**Sus scrofa NOTCH3 Notch receptor 3**

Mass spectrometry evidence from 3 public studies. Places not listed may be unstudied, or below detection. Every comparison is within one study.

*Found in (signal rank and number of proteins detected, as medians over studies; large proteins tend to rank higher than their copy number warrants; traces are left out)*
blood plasma  #290 of 1000 (1 study)
pancreatic ductal organoids  #5400 of 8300 (1 study)

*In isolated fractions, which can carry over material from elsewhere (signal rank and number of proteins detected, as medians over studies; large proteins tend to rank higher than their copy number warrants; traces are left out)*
seminal plasma, extracellular vesicles  #120 of 1200 (1 study)